## Amino acids and biogenic amines in human EDTA plasma before aspirin intake

EDTA plasma was taken from healthy adult volunteers at baseline, before a week of daily acetylsalicylic acid (aspirin). Amino acids and biogenic amines were derivatized with phenyl isothiocyanate and then quantified in positive ion mode.

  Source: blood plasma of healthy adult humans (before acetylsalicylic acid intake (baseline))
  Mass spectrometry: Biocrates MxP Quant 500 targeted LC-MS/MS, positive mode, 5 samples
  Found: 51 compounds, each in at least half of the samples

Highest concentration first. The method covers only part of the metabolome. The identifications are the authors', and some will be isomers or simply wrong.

  Glutamine
  Alanine
  Glycine
  Valine
  Proline
  Lysine
  Leucine
  Threonine
  Serine
  Histidine
  Arginine
  Cysteine
  Isoleucine
  Phenylalanine
  Tryptophan
  Taurine
  Creatinine
  Tyrosine
  Asparagine
  Ornithine
  Glutamic acid
  Betaine
  Methionine
  Citrulline
  2-Aminobutyric acid
  trans-4-Hydroxyproline
  Homocysteine
  Aspartic acid
  Choline
  Sarcosine
  1-Methylhistidine
  3-Methylhistidine
  Homoarginine
  beta-Alanine
  Hippuric acid
  Indole-3-acetic acid
  Kynurenine
  TMAO
  Prolinebetaine
  Indole-3-propionic acid
  Hypoxanthine
  2-Aminoadipic acid
  Tryptophan betaine
  Methionine sulfoxide
  ADMA
  SDMA
  Xanthine
  Serotonin
  Cortisol
  GABA
  Putrescine

Serotonin ranks near the bottom because almost all circulating serotonin is stored inside platelets, which are largely removed when plasma is centrifuged and are not activated in EDTA blood.